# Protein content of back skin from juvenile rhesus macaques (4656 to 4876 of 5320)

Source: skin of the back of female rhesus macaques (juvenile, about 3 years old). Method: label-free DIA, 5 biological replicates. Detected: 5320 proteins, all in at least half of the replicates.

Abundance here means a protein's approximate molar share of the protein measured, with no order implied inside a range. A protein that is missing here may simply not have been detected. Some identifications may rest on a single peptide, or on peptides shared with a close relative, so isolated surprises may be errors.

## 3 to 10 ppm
A0A1D5Q208; A0A1D5Q460; A0A1D5Q566; A0A1D5Q5Z9; A0A1D5Q6Q8; A0A1D5QER6; A0A1D5QEV2; A0A1D5QHU1; A0A1D5QIY5; A0A1D5QK09; A0A1D5QM43; A0A1D5QNT4; A0A1D5QP39; A0A1D5QRD8.
A0A1D5QUU4; A0A1D5QXI9; A0A1D5QZB8; A0A1D5QZK4; A0A1D5R039; A0A1D5R1Z8; A0A1D5R859; A0A1D5RA75; A0A1D5RAZ4; A0A1D5RB05; A0A1D5RCQ5 (Ig-like domain-containing protein); A0A1D5RFB4; A0A1D5RFT1; A0A1D5RJ35.
A0A1D5RJA3; A0A1D5RJY7; ACTR10 (Actin related protein 10); AGPAT5 (1-acyl-sn-glycerol-3-phosphate acyltransferase epsilon); ANKRD17 (Ankyrin repeat domain-containing protein 17); ARB2A (ARB2 cotranscriptional regulator A); ARHGAP27 (Rho GTPase-activating protein 27); ARID1A (AT-rich interaction domain 1A); ARPIN (Arpin); ARSB (Arylsulfatase B); ATXN2 (Ataxin 2); BABAM1 (BRISC and BRCA1-A complex member 1); BRD3 (Bromodomain containing 3); C2orf64 (Cytochrome c oxidase assembly factor 5).
CASP2 (Caspase-2); CCDC9 (Coiled-coil domain containing 9); CHD2 (Chromodomain helicase DNA binding protein 2); CIAO1 (Probable cytosolic iron-sulfur protein assembly protein CIAO1); CMIP (C-Maf-inducing protein); CNNM3 (Metal transporter); CNRIP1 (CB1 cannabinoid receptor-interacting protein 1); CORO2A (Coronin); CPN2 (Carboxypeptidase N subunit 2); CRISP3 (Cysteine rich secretory protein 3); CRNKL1 (Crooked neck-like protein 1); CRYZL1 (Quinone oxidoreductase-like protein 1); CSTF3 (Cleavage stimulation factor subunit 3); DAPK3 (non-specific serine/threonine protein kinase).
DCAF5 (DDB1- and CUL4-associated factor 5); DDX50 (ATP-dependent RNA helicase DDX50); DEPTOR (DEP domain-containing mTOR-interacting protein); DNLZ (DNL-type zinc finger); DNM3 (Dynamin-3); DYNLRB2 (Dynein light chain roadblock-type 2); E2F4 (E2F transcription factor 4); EGK_01228 (Threonine--tRNA ligase, mitochondrial); EGK_04326 (GOLD domain-containing protein); EGK_07717 (Ran-binding protein 6); EGK_10094 (Ferredoxin-2, mitochondrial); EGK_10361 (GATA-type domain-containing protein); EGK_12364 (Transducin beta-like protein 3); EGK_14326 (Retinoic acid receptor responder protein 2).
EGK_14763 (Antigen peptide transporter 2); EGK_14957 (Adenosine 3'-phospho 5'-phosphosulfate transporter 1); EGK_15363 (Receptor-type tyrosine-protein phosphatase kappa); EGK_17963 (Ribonuclease A-domain domain-containing protein); EGK_18238 (trans-L-3-hydroxyproline dehydratase); EGK_18655 (Beta-defensin 1); EGK_19801 (RUN and FYVE domain-containing protein 2); EGK_20104 (PDZ domain-containing protein 8); EHBP1L1 (EH domain binding protein 1 like 1); ELMO3 (Engulfment and cell motility 3); ENKD1 (Enkurin domain containing 1); EPHX3 (Epoxide hydrolase 3); EPN3 (Epsin 3); EPS8 (Epidermal growth factor receptor kinase substrate 8).
F6PJ36; F6QCX2; F6QYP0; F6R238; F6RYI5; F6USU2; F6VJE1; F6VUI0; F6ZZM5; F7A308 (Immunoglobulin V-set domain-containing protein); F7B5X0; F7CDQ0; F7DY68; F7EX02.
F7G345; F7GAK4; F7GHV7; F7HQM6; F7HTW4; FAM114A2 (Protein FAM114A2); FAM83C (Family with sequence similarity 83 member C); FBXL20 (F-box/LRR-repeat protein 2); FERMT1 (FERM domain containing kindlin 1); FHIP2B (FHF complex subunit HOOK interacting protein 2B); FKBP15 (peptidylprolyl isomerase); FN3KRP (protein-ribulosamine 3-kinase); FNDC1 (Fibronectin type III domain-containing protein 1); GABPA (GA-binding protein alpha chain).
GDPGP1 (GDP-D-glucose phosphorylase 1); GGT1 (Glutathione hydrolase); GINS3 (DNA replication complex GINS protein PSF3); GNPNAT1 (Glucosamine 6-phosphate N-acetyltransferase); GRIPAP1 (GRIP1 associated protein 1); GTF2B (Transcription initiation factor IIB); GTF3C5 (General transcription factor 3C polypeptide 5); HACE1 (E3 ubiquitin-protein ligase HACE1); HEATR3 (HEAT repeat-containing protein 3); HPDL (4-hydroxyphenylpyruvate dioxygenase); IFI44 (Interferon-induced protein 44); IGFBP7 (Insulin-like growth factor-binding protein 7); IMPDH1 (Inosine-5'-monophosphate dehydrogenase); INPP4A (Inositol polyphosphate-4-phosphatase type I A).
INTS13 (Cell cycle regulator Mat89Bb homolog); IVNS1ABP (Influenza virus NS1A binding protein); JUN (Transcription factor Jun); KDM6A ([histone H3]-trimethyl-L-lysine(27) demethylase); KIDINS220 (Kinase D interacting substrate 220); LGALS8 (Galectin); LIMS2 (LIM and senescent cell antigen-like-containing domain protein); LLPH (Protein LLP homolog); LRCH3 (Leucine rich repeats and calponin homology domain containing 3); MAN2A1 (Alpha-mannosidase); METTL13 (eEF1A lysine and N-terminal methyltransferase); MMAA (Metabolism of cobalamin associated A); MPHOSPH8 (M-phase phosphoprotein 8); MPP7 (MAGUK p55 subfamily member 7).
MRPL33 (Large ribosomal subunit protein bL33m); MRTFA (Myocardin related transcription factor A); MTFR1L (Mitochondrial fission regulator); NAA35 (N-alpha-acetyltransferase 35, NatC auxiliary subunit); NCAPD2 (Condensin complex subunit 1); NCOA5 (Nuclear receptor coactivator 5); NCOR2 (Nuclear receptor corepressor 2); NDUFAF7 (Protein arginine methyltransferase NDUFAF7); NFU1 (NFU1 iron-sulfur cluster scaffold homolog, mitochondrial); NMD3 (60S ribosomal export protein NMD3); NRP1 (Neuropilin); NTHL1 (Endonuclease III-like protein 1); NVL (Nuclear valosin-containing protein-like); OAF (Out at first protein homolog).
OSBPL11 (Oxysterol-binding protein); PARS2 (Probable proline--tRNA ligase, mitochondrial); PDGFRB (Platelet-derived growth factor receptor beta); PDS5A (PDS5 cohesin associated factor A); PGAP1 (GPI inositol-deacylase); PIGS (Phosphatidylinositol glycan anchor biosynthesis class S); PLA2G15 (Lysosomal phospholipase A and acyltransferase); PLEK (Pleckstrin); PLEKHA5 (Pleckstrin homology domain containing A5); PLEKHF1 (Pleckstrin homology domain-containing family F member 1); POGZ (Pogo transposable element with ZNF domain); PPCDC (Phosphopantothenoylcysteine decarboxylase); PPIP5K2 (Inositol hexakisphosphate and diphosphoinositol-pentakisphosphate kinase); PPP6R3 (Protein phosphatase 6 regulatory subunit 3).
PRC1 (Vacuolar protein sorting-associated protein 33B); PRKG1 (cGMP-dependent protein kinase); PRP4K (Serine/threonine-protein kinase PRP4 homolog); PRRX1 (Paired mesoderm homeobox protein 1 isoform pmx-1a); PTBP1 (Polypyrimidine tract-binding protein 1); PTPMT1 (Phosphatidylglycerophosphatase and protein-tyrosine phosphatase 1); PUM2 (Pumilio RNA binding family member 2); RAB13 (Ras-related protein Rab-13); RAB27B (small monomeric GTPase); RASA3 (Ras GTPase-activating protein 3); RASA4B (RAS p21 protein activator 4B); REEP4 (Receptor expression-enhancing protein); RNF213 (E3 ubiquitin-protein ligase RNF213); RUNX2 (RUNX family transcription factor 2).
SAMD9L (Sterile alpha motif domain-containing protein 9-like); SCAF1 (SR-related CTD associated factor 1); SDF2 (Stromal cell-derived factor 2); SDF2L1 (SDF2L1); SFSWAP (Splicing factor SWAP); SIN3A (Paired amphipathic helix protein Sin3a); SKIC8 (Superkiller complex protein 8); SLURP2 (Secreted Ly-6/uPAR domain-containing protein 2); SMC2 (Structural maintenance of chromosomes protein); SPARCL1 (SPARC-like protein 1); SSNA1 (SS nuclear autoantigen 1); STK3 (Serine/threonine-protein kinase 3); STX8 (Syntaxin-8); SURF2 (Surfeit 2).
SYAP1 (Synapse-associated protein 1); TAOK2 (Serine/threonine-protein kinase TAO2); TEP1 (Telomerase protein component 1); TEX10 (Testis expressed 10); TGFBR3 (Transforming growth factor beta receptor type 3); THEM6 (Protein THEM6); TIMM17B (Translocase of inner mitochondrial membrane 17B); TIMMDC1 (Complex I assembly factor TIMMDC1, mitochondrial); TMEM63A (Transmembrane protein 63A); TRAF6 (TNF receptor-associated factor 6); TRAFD1 (TRAF-type zinc finger domain-containing protein 1); TRIP11 (Thyroid receptor-interacting protein 11); TULP3 (Tubby-like protein); UBE2O ((E3-independent) E2 ubiquitin-conjugating enzyme).
UNK (Unk zinc finger); UTP14A (UTP14A small subunit processome component); VGLL4 (Vestigial like family member 4); WAS (Actin nucleation-promoting factor WAS); WDR45 (WD repeat domain phosphoinositide-interacting protein 4); WIZ (WIZ zinc finger); XPO5 (Exportin-5); ZFAND1 (Zinc finger AN1-type containing 1); ZMYND8 (Zinc finger MYND-type containing 8); ZNF638 (Zinc finger protein 638).

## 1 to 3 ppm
EGK_10300 (Plasmalemma vesicle protein 1).